Title: Canis lupus CA4 Carbonic anhydrase

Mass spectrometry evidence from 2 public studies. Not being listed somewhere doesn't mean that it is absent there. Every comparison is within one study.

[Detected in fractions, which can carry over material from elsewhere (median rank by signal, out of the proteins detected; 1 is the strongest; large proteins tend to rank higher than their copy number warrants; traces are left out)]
• distal colon, mucus [rank 310 of 3600 (1 study)]
• proximal colon, mucus [rank 420 of 3200 (1 study)]
• cecum, mucus [rank 470 of 2700 (1 study)]
• cerebrospinal fluid, extracellular vesicles [rank 330 of 1300 (1 study)]
• ileum, mucus [rank 920 of 3100 (1 study)]

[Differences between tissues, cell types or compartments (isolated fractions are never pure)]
• pooled cerebrospinal fluid from dogs | SEC fraction 3 (EV-enriched) vs intact CSF | quantified only in SEC fraction 3 (n=3)
• pooled cerebrospinal fluid from dogs | SEC fraction 3 vs SEC fraction 4 | 6.4x higher (n=3)
• pooled cerebrospinal fluid from dogs | SEC fraction 3 vs SEC fraction 5 | 12x higher (n=3)